NADH dehydrogenase [ubiquinone] 1 alpha subcomplex subunit 12 (LOC_Os10g42840) in Oryza sativa

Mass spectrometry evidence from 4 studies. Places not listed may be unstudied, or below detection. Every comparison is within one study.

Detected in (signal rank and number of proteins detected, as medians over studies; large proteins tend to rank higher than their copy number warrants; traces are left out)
shoot (Oryza sativa with Rhizoctonia solani) — rank 1900 of 4300 (1 study)
shoot — rank 2100 of 4300 (1 study)
leaf — rank 1800 of 2900 (3 studies, 640 to 2300)